== Protein content of colonic epithelial cells from Setd2 wild-type and intestine-specific Setd2 knockout mice (1 to 519 of 7273) ==

Epithelial cells were released from mouse colon by EDTA dissociation and analysed by label-free DIA proteomics. The mice were either controls or Villin-Cre; Setd2 flox/flox animals that lack SETD2 in the intestinal epithelium, and both genotypes are combined here. SETD2 is the methyltransferase that trimethylates histone H3 at lysine 36 and is needed to maintain the intestinal epithelial barrier.

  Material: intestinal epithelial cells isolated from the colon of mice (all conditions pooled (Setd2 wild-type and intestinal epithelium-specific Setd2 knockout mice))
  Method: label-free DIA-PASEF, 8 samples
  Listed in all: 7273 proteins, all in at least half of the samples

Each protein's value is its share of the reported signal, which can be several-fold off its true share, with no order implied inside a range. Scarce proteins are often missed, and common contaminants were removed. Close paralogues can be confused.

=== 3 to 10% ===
gene,protein_name
H2az1/H2az2,Histone H2A.Z
H4c1,Histone H4

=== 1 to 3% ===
symbol,description
Actg1,"Actin, cytoplasmic 2"
Atp5f1a,"ATP synthase F(1) complex subunit alpha, mitochondrial"
Atp5f1b,"ATP synthase F(1) complex catalytic subunit beta, mitochondrial"
H2ac4/H2ac6/H2ac7/…,Histone H2A type 1-B
H2bc7/H2bc14/H2bc3/…,Histone H2B type 1-F/J/L
H3-5/H3c1/H3c2/…,Histone H3.3C
Krt19,"Keratin, type I cytoskeletal 19"
Krt8,"Keratin, type II cytoskeletal 8"
Slc25a5,ADP/ATP translocase 2

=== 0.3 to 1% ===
gene,name
Agr2,Anterior gradient protein 2 homolog
Atp1a1,Sodium/potassium-transporting ATPase subunit alpha-1
Atp1b1,Sodium/potassium-transporting ATPase subunit beta-1
Atp5f1d,"ATP synthase F(1) complex subunit delta, mitochondrial"
Ca1,Carbonic anhydrase 1
Calr,Calreticulin
Ces2e,Pyrethroid hydrolase Ces2e
Ckmt1,"Creatine kinase U-type, mitochondrial"
Cox5a,"Cytochrome c oxidase subunit 5A, mitochondrial"
Cox6b1,Cytochrome c oxidase subunit 6B1
Eef1a1,Elongation factor 1-alpha 1
Ethe1,"Persulfide dioxygenase ETHE1, mitochondrial"
Gapdh,Glyceraldehyde-3-phosphate dehydrogenase
H1-2,Histone H1.2
H1-4,Histone H1.4
Hmgcs2,"Hydroxymethylglutaryl-CoA synthase, mitochondrial"
Hnrnpa2b1,Heterogeneous nuclear ribonucleoproteins A2/B1
Krt20,"Keratin, type I cytoskeletal 20"
Lgals4,Galectin-4
Mdh2,"Malate dehydrogenase, mitochondrial"
Pdia3,Protein disulfide-isomerase A3

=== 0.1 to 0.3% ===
gene_name,description
Acaa2,"3-ketoacyl-CoA thiolase, mitochondrial"
Acadl,"Long-chain specific acyl-CoA dehydrogenase, mitochondrial"
Aco2,"Aconitate hydratase, mitochondrial"
Acsf2,"Medium-chain acyl-CoA ligase ACSF2, mitochondrial"
Ahnak,AHNAK nucleoprotein
Aldh1b1,"Aldehyde dehydrogenase X, mitochondrial"
Aldh2,"Aldehyde dehydrogenase, mitochondrial"
Aldoa,Fructose-bisphosphate aldolase A
Atp5f1c,"ATP synthase F(1) complex subunit gamma, mitochondrial"
Atp5f1e,"ATP synthase F(1) complex subunit epsilon, mitochondrial"
Atp5if1,"ATPase inhibitor, mitochondrial"
Atp5me,"ATP synthase F(0) complex subunit e, mitochondrial"
Atp5mf,"ATP synthase F(0) complex subunit f, mitochondrial"
Atp5mg,"ATP synthase F(0) complex subunit g, mitochondrial"
Atp5pb,"ATP synthase peripheral stalk subunit b, mitochondrial"
Atp5pd,"ATP synthase peripheral stalk subunit d, mitochondrial"
Atp5po,"ATP synthase peripheral stalk subunit OSCP, mitochondrial"
Calm1/Calm2/Calm3,Calmodulin-1
Canx,Calnexin
Cdh17,Cadherin-17
Ceacam1,Cell adhesion molecule CEACAM1
Cox4i1,"Cytochrome c oxidase subunit 4 isoform 1, mitochondrial"
Cox5b,"Cytochrome c oxidase subunit 5B, mitochondrial"
Cox6c,Cytochrome c oxidase subunit 6C
Cs,"Citrate synthase, mitochondrial"
Cyb5b,Cytochrome b5 type B
Cyc1,"Cytochrome c1, heme protein, mitochondrial"
Cycs,"Cytochrome c, somatic"
Cyp2c55,Cytochrome P450 2C55
Epcam,Epithelial cell adhesion molecule
Etfa,"Electron transfer flavoprotein subunit alpha, mitochondrial"
Etfb,Electron transfer flavoprotein subunit beta
Fam3d,Protein FAM3D
Gpa33,Cell surface A33 antigen
Gsto1,Glutathione S-transferase omega-1
H1-5,Histone H1.5
Hadh,"Hydroxyacyl-coenzyme A dehydrogenase, mitochondrial"
Hadha,"Trifunctional enzyme subunit alpha, mitochondrial"
Hadhb,"Trifunctional enzyme subunit beta, mitochondrial"
Hba,Hemoglobin subunit alpha
Hmgb1,High mobility group protein B1
Hnrnpa3,Heterogeneous nuclear ribonucleoprotein A3
Hnrnpab,Heterogeneous nuclear ribonucleoprotein A/B
Hnrnpk,Heterogeneous nuclear ribonucleoprotein K
Hnrnpu,Heterogeneous nuclear ribonucleoprotein U
Hsd11b2,11-beta-hydroxysteroid dehydrogenase type 2
Hsp90ab1,Heat shock protein HSP 90-beta
Hsp90b1,Endoplasmin
Hspa5,Endoplasmic reticulum chaperone BiP
Hspa8,Heat shock cognate 71 kDa protein
Hspa9,"Stress-70 protein, mitochondrial"
Hspd1,"60 kDa heat shock protein, mitochondrial"
Hspe1,"10 kDa heat shock protein, mitochondrial"
Idh3a,"Isocitrate dehydrogenase [NAD] subunit alpha, mitochondrial"
Igha,Immunoglobulin heavy constant alpha
Krt18,"Keratin, type I cytoskeletal 18"
Ldha,L-lactate dehydrogenase A chain
Maoa,Amine oxidase [flavin-containing] A
Mdh1,"Malate dehydrogenase, cytoplasmic"
Mgst1,Microsomal glutathione S-transferase 1
Mtco2,Cytochrome c oxidase subunit 2
Muc2,Mucin-2
Mvp,Major vault protein
Myh9,Myosin-9
Myl12b,Myosin regulatory light chain 12B
Myl6,Myosin light polypeptide 6
Ndufa4,Cytochrome c oxidase subunit NDUFA4
Ndufs6,"NADH dehydrogenase [ubiquinone] iron-sulfur protein 6, mitochondrial"
P4hb,Protein disulfide-isomerase
Pcbp1,Poly(rC)-binding protein 1
Pdia6,Protein disulfide-isomerase A6
Pfn1,Profilin-1
Pkm,Pyruvate kinase PKM
Ppia,Peptidyl-prolyl cis-trans isomerase A
Prdx1,Peroxiredoxin-1
Prdx3,"Thioredoxin-dependent peroxide reductase, mitochondrial"
Prdx4,Peroxiredoxin-4
Psap,Prosaposin
Rab14,Ras-related protein Rab-14
Reg3b,Regenerating islet-derived protein 3-beta
Retnlb,Resistin-like beta
Rpl14,Large ribosomal subunit protein eL14
Rpl18,Large ribosomal subunit protein eL18
Rpl21,Large ribosomal subunit protein eL21
Rpl22,Large ribosomal subunit protein eL22
Rpl27a,Large ribosomal subunit protein uL15
Rpl30,Large ribosomal subunit protein eL30
Rps14,Small ribosomal subunit protein uS11
Rps27a,Ubiquitin-ribosomal protein eS31 fusion protein
Rps3,Small ribosomal subunit protein uS3
Rps7,Small ribosomal subunit protein eS7
Rps8,Small ribosomal subunit protein eS8
S100a6,Protein S100-A6
Sdha,"Succinate dehydrogenase [ubiquinone] flavoprotein subunit, mitochondrial"
Slc25a3,Solute carrier family 25 member 3
Sqor,"Sulfide:quinone oxidoreductase, mitochondrial"
Suclg1,"Succinate--CoA ligase [ADP/GDP-forming] subunit alpha, mitochondrial"
Tpi1,Triosephosphate isomerase
Tuba4a,Tubulin alpha-4A chain
Tubb4b,Tubulin beta-4B chain
Tubb5,Tubulin beta-5 chain
Tufm,"Elongation factor Tu, mitochondrial"
Txn,Thioredoxin
Ugt1a7,UDP-glucuronosyltransferase 1A7
Uqcrc1,"Cytochrome b-c1 complex subunit 1, mitochondrial"
Uqcrc2,"Cytochrome b-c1 complex subunit 2, mitochondrial"
Uqcrfs1,"Cytochrome b-c1 complex subunit Rieske, mitochondrial"
Uqcrq,Cytochrome b-c1 complex subunit 8
Vdac1,Non-selective voltage-gated ion channel VDAC1
Vdac2,Non-selective voltage-gated ion channel VDAC2
Ywhaz,14-3-3 protein zeta/delta
Zg16,Zymogen granule membrane protein 16

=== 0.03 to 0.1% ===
gene_name,protein
1810065E05Rik,RIKEN cDNA 1810065E05 gene
Abcb1a,ATP-dependent translocase ABCB1
Abcd3,ATP-binding cassette sub-family D member 3
Acaa1a,"3-ketoacyl-CoA thiolase A, peroxisomal"
Acad8,"Isobutyryl-CoA dehydrogenase, mitochondrial"
Acadm,"Medium-chain specific acyl-CoA dehydrogenase, mitochondrial"
Acads,"Short-chain specific acyl-CoA dehydrogenase, mitochondrial"
Acadvl,"Very long-chain specific acyl-CoA dehydrogenase, mitochondrial"
Acat1,"Acetyl-CoA acetyltransferase, mitochondrial"
Acox1,Peroxisomal acyl-coenzyme A oxidase 1
Actg2,"Actin, gamma-enteric smooth muscle"
Actn4,Alpha-actinin-4
Actr2,Actin-related protein 2
Actr3,Actin-related protein 3
Adh1,Alcohol dehydrogenase 1
Ahcyl2,Putative adenosylhomocysteinase 3
Aifm1,"Apoptosis-inducing factor 1, mitochondrial"
Ak2,"Adenylate kinase 2, mitochondrial"
Ak3,"GTP:AMP phosphotransferase AK3, mitochondrial"
Akr1c13,Aldo-keto reductase family 1 member C13
Alb,Albumin
Anxa2,Annexin A2
Anxa4,Annexin A4
Ap1b1,AP-1 complex subunit beta-1
Aprt,Adenine phosphoribosyltransferase
Arf3/Arf1,ADP-ribosylation factor 3
Arf4,ADP-ribosylation factor 4
Arhgdia,Rho GDP-dissociation inhibitor 1
Arpc1b,Actin-related protein 2/3 complex subunit 1B
Atp2a2,Sarcoplasmic/endoplasmic reticulum calcium ATPase 2
Atp2a3,Sarcoplasmic/endoplasmic reticulum calcium ATPase 3
Atp5mk,"ATP synthase F(0) complex subunit k, mitochondrial"
Atp5pf,"ATP synthase peripheral stalk subunit F6, mitochondrial"
B2m,Beta-2-microglobulin
B3galt5,"Beta-1,3-galactosyltransferase 5"
B4galnt2,"Beta-1,4 N-acetylgalactosaminyltransferase 2"
Banf1,Barrier-to-autointegration factor
Bcap31,B-cell receptor-associated protein 31
Bcat2,"Branched-chain-amino-acid aminotransferase, mitochondrial"
Bdh1,"D-beta-hydroxybutyrate dehydrogenase, mitochondrial"
Bsg,Basigin
C1qbp,"Complement component 1 Q subcomponent-binding protein, mitochondrial"
Ca2,Carbonic anhydrase 2
Ca4,Carbonic anhydrase 4
Capzb,F-actin-capping protein subunit beta
Cbr1,Carbonyl reductase [NADPH] 1
Cbr3,Carbonyl reductase [NADPH] 3
Cct8,T-complex protein 1 subunit theta
Cdc42,Cell division control protein 42 homolog
Cdh1,Cadherin-1
Cept1,Choline/ethanolaminephosphotransferase 1
Ces1f,Carboxylesterase 1F
Ces2a,Pyrethroid hydrolase Ces2a
Ces2c,Acylcarnitine hydrolase
Cfl1,Cofilin-1
Chchd3,MICOS complex subunit Mic19
Clca1,Calcium-activated chloride channel regulator 1
Cldn3,Claudin-3
Clic5,Chloride intracellular channel protein 5
Cltc,Clathrin heavy chain 1
Cmas,N-acylneuraminate cytidylyltransferase
Cmpk1,UMP-CMP kinase
Cox6a1,"Cytochrome c oxidase subunit 6A1, mitochondrial"
Cox7a2,"Cytochrome c oxidase subunit 7A2, mitochondrial"
Cox7c,"Cytochrome c oxidase subunit 7C, mitochondrial"
Cpt1a,"Carnitine O-palmitoyltransferase 1, liver isoform"
Cpt2,"Carnitine O-palmitoyltransferase 2, mitochondrial"
Cse1l,Exportin-2
Ctnna1,Catenin alpha-1
Ctnnb1,Catenin beta-1
Ctnnd1,Catenin delta-1
Ctsb,Cathepsin B
Ctsc,Dipeptidyl peptidase 1
Cyb5a,Cytochrome b5
Cyp2c65,unspecific monooxygenase
Dbi,Acyl-CoA-binding protein
Ddost,Dolichyl-diphosphooligosaccharide--protein glycosyltransferase 48 kDa subunit
Ddx39b,Spliceosome RNA helicase Ddx39b
Ddx3x,ATP-dependent RNA helicase DDX3X
Ddx5,Probable ATP-dependent RNA helicase DDX5
Decr1,"2,4-dienoyl-CoA reductase [(3E)-enoyl-CoA-producing], mitochondrial"
Dlat,"Dihydrolipoyllysine-residue acetyltransferase component of pyruvate dehydrogenase complex, mitochondrial"
Dld,"Dihydrolipoyl dehydrogenase, mitochondrial"
Dlst,"Dihydrolipoyllysine-residue succinyltransferase component of 2-oxoglutarate dehydrogenase complex, mitochondrial"
Dmbt1,Scavenger receptor cysteine-rich domain-containing protein DMBT1
Dst,Dystonin
Dstn,Destrin
Dynll1,"Dynein light chain 1, cytoplasmic"
Echs1,"Enoyl-CoA hydratase, mitochondrial"
Eci1,"Enoyl-CoA delta isomerase 1, mitochondrial"
Eef1b,Elongation factor 1-beta
Eef1d,Elongation factor 1-delta
Eef1g,Elongation factor 1-gamma
Eef2,Elongation factor 2
Ehd4,EH domain-containing protein 4
Eif3a,Eukaryotic translation initiation factor 3 subunit A
Eif4a1,Eukaryotic initiation factor 4A-I
Eif4a2,Eukaryotic initiation factor 4A-II
Eif4a3,Eukaryotic initiation factor 4A-III
Eif5a,Eukaryotic translation initiation factor 5A-1
Eno1,Alpha-enolase
Eppk1,Epiplakin
Erlin2,Erlin-2
Etfdh,"Electron transfer flavoprotein-ubiquinone oxidoreductase, mitochondrial"
Ewsr1,RNA-binding protein EWS
Ezr,Ezrin
Fam162a,Protein FAM162A
Fam3a,Protein FAM3A
Fbl,rRNA 2'-O-methyltransferase fibrillarin
Fcgbp,Mucin-2
Fh,"Fumarate hydratase, mitochondrial"
Fkbp2,Peptidyl-prolyl cis-trans isomerase FKBP2
Flnb,Filamin-B
Fus,RNA-binding protein FUS
Ganab,Neutral alpha-glucosidase AB
Gdi2,Rab GDP dissociation inhibitor beta
Gfpt1,Glutamine--fructose-6-phosphate aminotransferase [isomerizing] 1
Glud1,"Glutamate dehydrogenase 1, mitochondrial"
Gmds,"GDP-mannose 4,6 dehydratase"
Gna11,Guanine nucleotide-binding protein subunit alpha-11
Gnai2,Guanine nucleotide-binding protein G(i) subunit alpha-2
Gnb2,Guanine nucleotide-binding protein G(I)/G(S)/G(T) subunit beta-2
Gng12,Guanine nucleotide-binding protein G(I)/G(S)/G(O) subunit gamma-12
Golm1,Golgi membrane protein 1
Got2,"Aspartate aminotransferase, mitochondrial"
Gpd2,"Glycerol-3-phosphate dehydrogenase, mitochondrial"
Gstm1,Glutathione S-transferase Mu 1
Gstm2,Glutathione S-transferase Mu 2
Gstp1,Glutathione S-transferase P 1
H1-0,Histone H1.0
H1-1,Histone H1.1
H2-K1,"H-2 class I histocompatibility antigen, K-B alpha chain"
H2-L,"H-2 class I histocompatibility antigen, L-D alpha chain"
Hao2,2-Hydroxyacid oxidase 2
Hdac1,Histone deacetylase 1
Hexim1,Protein HEXIM1
Hint1,Adenosine 5'-monophosphoramidase HINT1
Hm13,Signal peptide peptidase
Hmgb2,High mobility group protein B2
Hnrnpa1,Heterogeneous nuclear ribonucleoprotein A1
Hnrnpc,Heterogeneous nuclear ribonucleoproteins C1/C2
Hnrnpd,Heterogeneous nuclear ribonucleoprotein D0
Hnrnpf,Heterogeneous nuclear ribonucleoprotein F
Hnrnph1,Heterogeneous nuclear ribonucleoprotein H
Hnrnpl,Heterogeneous nuclear ribonucleoprotein L
Hnrnpm,Heterogeneous nuclear ribonucleoprotein M
Hp1bp3,Heterochromatin protein 1-binding protein 3
Hsd17b10,3-hydroxyacyl-CoA dehydrogenase type-2
Hsp90aa1,Heat shock protein HSP 90-alpha
Hyou1,Hypoxia up-regulated protein 1
Idh1,Isocitrate dehydrogenase [NADP] cytoplasmic
Idh2,"Isocitrate dehydrogenase [NADP], mitochondrial"
Idh3b,"Isocitrate dehydrogenase [NAD] subunit, mitochondrial"
Idh3g,"Isocitrate dehydrogenase [NAD] subunit gamma 1, mitochondrial"
Jup,Junction plakoglobin
Khsrp,Far upstream element-binding protein 2
Kif13b,Kinesin family member 13B
Krt7,"Keratin, type II cytoskeletal 7"
Letm1,Mitochondrial proton/calcium exchanger protein
Lgals3,Galectin-3
Lima1,LIM domain and actin-binding protein 1
Lmna,Prelamin-A/C
Lmnb1,Lamin-B1
Lrrc59,Leucine-rich repeat-containing protein 59
Lss,Lanosterol synthase
Me2,"NAD-dependent malic enzyme, mitochondrial"
Mgst3,"Glutathione S-transferase 3, mitochondrial"
Mif,Macrophage migration inhibitory factor
Misp,Mitotic interactor and substrate of PLK1
Mlec,Malectin
Mpst,3-mercaptopyruvate sulfurtransferase
Mrpl12,Large ribosomal subunit protein bL12m
Mtarc2,Mitochondrial amidoxime reducing component 2
Muc13,Mucin-13
Myh14,Myosin-14
Myo1a,Unconventional myosin-Ia
Myo1d,Unconventional myosin-Id
Naga,Alpha-N-acetylgalactosaminidase
Nans,N-acetylneuraminate-9-phosphate synthase
Ncl,Nucleolin
Ndufa12,NADH dehydrogenase [ubiquinone] 1 alpha subcomplex subunit 12
Ndufa13,NADH dehydrogenase [ubiquinone] 1 alpha subcomplex subunit 13
Ndufa7,NADH dehydrogenase [ubiquinone] 1 alpha subcomplex subunit 7
Ndufa8,NADH dehydrogenase [ubiquinone] 1 alpha subcomplex subunit 8
Ndufb10,NADH dehydrogenase [ubiquinone] 1 beta subcomplex subunit 10
Ndufb11,"NADH dehydrogenase [ubiquinone] 1 beta subcomplex subunit 11, mitochondrial"
Ndufb4,NADH dehydrogenase [ubiquinone] 1 beta subcomplex subunit 4
Ndufb8,"NADH dehydrogenase [ubiquinone] 1 beta subcomplex subunit 8, mitochondrial"
Ndufs1,"NADH-ubiquinone oxidoreductase 75 kDa subunit, mitochondrial"
Ndufs2,"NADH dehydrogenase [ubiquinone] iron-sulfur protein 2, mitochondrial"
Ndufs3,"NADH dehydrogenase [ubiquinone] iron-sulfur protein 3, mitochondrial"
Ndufs8,"NADH dehydrogenase [ubiquinone] iron-sulfur protein 8, mitochondrial"
Ndufv1,"NADH dehydrogenase [ubiquinone] flavoprotein 1, mitochondrial"
Ndufv2,"NADH dehydrogenase [ubiquinone] flavoprotein 2, mitochondrial"
Nherf1,Na(+)/H(+) exchange regulatory cofactor NHE-RF1
Nme1,Nucleoside diphosphate kinase A
Nme2,Nucleoside diphosphate kinase B
Nmes1,Normal mucosa of esophagus-specific gene 1 protein
Nono,Non-POU domain-containing octamer-binding protein
Npc2,NPC intracellular cholesterol transporter 2
Npm1,Nucleophosmin
Numa1,Nuclear mitotic apparatus protein 1
Nup85,Nuclear pore complex protein Nup85
Oat,"Ornithine aminotransferase, mitochondrial"
Ociad2,OCIA domain-containing protein 2
Ogdh,2-oxoglutarate dehydrogenase complex component E1
Oxct1,"Succinyl-CoA:3-ketoacid coenzyme A transferase 1, mitochondrial"
Pa2g4,Proliferation-associated protein 2G4
Park7,Parkinson disease protein 7 homolog
Pcbp2,Poly(rC)-binding protein 2
Pdha1,"Pyruvate dehydrogenase E1 component subunit alpha, somatic form, mitochondrial"
Pdhb,"Pyruvate dehydrogenase E1 component subunit beta, mitochondrial"
Pdia4,Protein disulfide-isomerase A4
Pdxdc1,Pyridoxal-dependent decarboxylase domain-containing protein 1
Pebp1,Phosphatidylethanolamine-binding protein 1
Pgd,"6-phosphogluconate dehydrogenase, decarboxylating"
Pgk1,Phosphoglycerate kinase 1
Pgrmc1,Membrane-associated progesterone receptor component 1
Phb1,Prohibitin 1
Phb2,Prohibitin-2
Pigr,Polymeric immunoglobulin receptor
Plec,Plectin
Plp2,Proteolipid protein 2
Pls1,Plastin-1
Pon3,Serum paraoxonase/lactonase 3
Ppib,Peptidyl-prolyl cis-trans isomerase B
Prdx2,Peroxiredoxin-2
Prdx5,"Peroxiredoxin-5, mitochondrial"
Prdx6,Peroxiredoxin-6
Prkcsh,Glucosidase 2 subunit beta
Prpf19,Pre-mRNA-processing factor 19
Psma1,Proteasome subunit alpha type-1
Ptbp1,Polypyrimidine tract-binding protein 1
Rab11b,Ras-related protein Rab-11B
Rab1a,Ras-related protein Rab-1A
Rab2a,Ras-related protein Rab-2A
Rab33b,Ras-related protein Rab-33B
Rab35,Ras-related protein Rab-35
Rab5c,Ras-related protein Rab-5C
Rab6a,Ras-related protein Rab-6A
Rab7a,Ras-related protein Rab-7a
Rac1,Ras-related C3 botulinum toxin substrate 1
Rack1,Small ribosomal subunit protein RACK1
Ran,GTP-binding nuclear protein Ran
Rap1b,Ras-related protein Rap-1b
Rbmx,"RNA-binding motif protein, X chromosome"
Rhoa,Transforming protein RhoA
Rpl10,Large ribosomal subunit protein uL16
Rpl10a,Large ribosomal subunit protein uL1
Rpl11,Large ribosomal subunit protein uL5
Rpl12,Large ribosomal subunit protein uL11
Rpl13,Large ribosomal subunit protein eL13
Rpl13a,Large ribosomal subunit protein uL13
Rpl15,Large ribosomal subunit protein eL15
Rpl17,Large ribosomal subunit protein uL22
Rpl18a,Large ribosomal subunit protein eL20
Rpl19,Large ribosomal subunit protein eL19
Rpl23,Large ribosomal subunit protein uL14
Rpl23a,Large ribosomal subunit protein uL23
Rpl24,Large ribosomal subunit protein eL24
Rpl26,Large ribosomal subunit protein uL24
Rpl27,Large ribosomal subunit protein eL27
Rpl29,Large ribosomal subunit protein eL29
Rpl3,Large ribosomal subunit protein uL3
Rpl31,Large ribosomal subunit protein eL31
Rpl32,Large ribosomal subunit protein eL32
Rpl34,Large ribosomal subunit protein eL34
Rpl35,Large ribosomal subunit protein uL29
Rpl35a,Large ribosomal subunit protein eL33
Rpl36,Large ribosomal subunit protein eL36
Rpl36a,Large ribosomal subunit protein eL42
Rpl4,Large ribosomal subunit protein uL4
Rpl5,Large ribosomal subunit protein uL18
Rpl6,Large ribosomal subunit protein eL6
Rpl7,Large ribosomal subunit protein uL30
Rpl7a,Large ribosomal subunit protein eL8
Rpl8,Large ribosomal subunit protein uL2
Rpl9,Large ribosomal subunit protein uL6
Rplp0,Large ribosomal subunit protein uL10
Rplp1,Large ribosomal subunit protein P1
Rplp2,Large ribosomal subunit protein P2
Rpn1,Dolichyl-diphosphooligosaccharide--protein glycosyltransferase subunit 1
Rpn2,Dolichyl-diphosphooligosaccharide--protein glycosyltransferase subunit 2
Rps10,Small ribosomal subunit protein eS10
Rps11,Small ribosomal subunit protein uS17
Rps12,Small ribosomal subunit protein eS12
Rps13,Small ribosomal subunit protein uS15
Rps15,Small ribosomal subunit protein uS19
Rps15a,Small ribosomal subunit protein uS8
Rps16,Small ribosomal subunit protein uS9
Rps18,Small ribosomal subunit protein uS13
Rps19,Small ribosomal subunit protein eS19
Rps2,Small ribosomal subunit protein uS5
Rps20,Small ribosomal subunit protein uS10
Rps21,Small ribosomal subunit protein eS21
Rps23,Small ribosomal subunit protein uS12
Rps25,Small ribosomal subunit protein eS25
Rps26,Small ribosomal subunit protein eS26
Rps28,Small ribosomal subunit protein eS28
Rps3a,Small ribosomal subunit protein eS1
Rps4x,Small ribosomal subunit protein eS4
Rps5,Small ribosomal subunit protein uS7
Rps6,Small ribosomal subunit protein eS6
Rps9,Small ribosomal subunit protein uS4
Rpsa,Small ribosomal subunit protein uS2
Rrbp1,Ribosome-binding protein 1
Rtn4,Reticulon-4
S100a10,Protein S100-A10
Scp2,Sterol carrier protein 2
Sdhb,"Succinate dehydrogenase [ubiquinone] iron-sulfur subunit, mitochondrial"
Sec61b,Protein transport protein Sec61 subunit beta
Selenbp1,Methanethiol oxidase
Serpinb1a,Leukocyte elastase inhibitor A
Sfpq,"Splicing factor, proline- and glutamine-rich"
Slc25a24,Mitochondrial adenyl nucleotide antiporter SLC25A24
Slc25a25,Mitochondrial adenyl nucleotide antiporter SLC25A25
Snrpd2,Small nuclear ribonucleoprotein Sm D2
Snrpe,Small nuclear ribonucleoprotein E
Snrpg,Small nuclear ribonucleoprotein G
Snu13,NHP2-like protein 1
Sod1,Superoxide dismutase [Cu-Zn]
Sod2,"Superoxide dismutase [Mn], mitochondrial"
Sptan1,"Spectrin alpha chain, non-erythrocytic 1"
Sptbn1,"Spectrin beta chain, non-erythrocytic 1"
Sri,Sorcin
Srsf1,Serine/arginine-rich splicing factor 1
Srsf3,Serine/arginine-rich splicing factor 3
Srsf7,Serine/arginine-rich splicing factor 7
Ssr1,Translocon-associated protein subunit alpha
Ssr4,Translocon-associated protein subunit delta
St6galnac6,"Alpha-N-acetylgalactosaminide alpha-2,6-sialyltransferase 6"
Sucla2,"Succinate--CoA ligase [ADP-forming] subunit beta, mitochondrial"
Suclg2,"Succinate--CoA ligase [GDP-forming] subunit beta, mitochondrial"
Surf4,Surfeit locus protein 4
Tagln,Transgelin
Tagln2,Transgelin-2
Taldo1,Transaldolase
Tardbp,TAR DNA-binding protein 43
Tecr,Very-long-chain enoyl-CoA reductase
Tff3,Trefoil factor 3
Thoc5,THO complex subunit 5 homolog
Timm13,Mitochondrial import inner membrane translocase subunit Tim13
Timm8a1,Mitochondrial import inner membrane translocase subunit Tim8 A
Tkt,Transketolase
Tm9sf2,Transmembrane 9 superfamily member 2
Tm9sf3,Transmembrane 9 superfamily member 3
Tm9sf4,Transmembrane 9 superfamily member 4
Tmed10,Transmembrane emp24 domain-containing protein 10
Tmed9,Transmembrane emp24 domain-containing protein 9
Tmpo,"Lamina-associated polypeptide 2, isoforms alpha/zeta"
Tmt1a,Methyltransferase like 7A1
Tmt1b,Thiol S-methyltransferase TMT1B
Tpm1,Tropomyosin alpha-1 chain
Tpm3,Tropomyosin alpha-3 chain
Tpm3-rs7,"Tropomyosin 3, related sequence 7"
Trap1,"Heat shock protein 75 kDa, mitochondrial"
Trip12,E3 ubiquitin-protein ligase TRIP12
Tspan8,Tetraspanin-8
Tst,Thiosulfate sulfurtransferase
Tuba1c,Tubulin alpha-1C chain
Txndc5,Thioredoxin domain-containing protein 5
Ugdh,UDP-glucose 6-dehydrogenase
Ugp2,UTP--glucose-1-phosphate uridylyltransferase
Ugt2b34,UDP-glucuronosyltransferase
Uqcr10,Cytochrome b-c1 complex subunit 9
Uqcrb,Cytochrome b-c1 complex subunit 7
Uqcrh,"Cytochrome b-c1 complex subunit 6, mitochondrial"
Vapa,Vesicle-associated membrane protein-associated protein A
Vcp,Transitional endoplasmic reticulum ATPase
Vdac3,Non-selective voltage-gated ion channel VDAC3
Vil1,Villin-1
Ybx1,Y-box-binding protein 1
Ywhae,14-3-3 protein epsilon
Ywhah,14-3-3 protein eta
Ywhaq,14-3-3 protein theta

Besides histones and the epithelial keratins 8, 19 and 20, the most abundant proteins include colonocyte markers such as carbonic anhydrase 1, the ketogenic enzyme HMGCS2, galectin-4, and the goblet-cell proteins AGR2 and ZG16. Mitochondrial respiratory-chain proteins are prominent, along with the sulfide-oxidising enzymes SQOR and ETHE1, which colonocytes use to detoxify hydrogen sulfide made by gut bacteria. EDTA-released preparations are typically 90–95% epithelial, so some non-epithelial proteins may be present.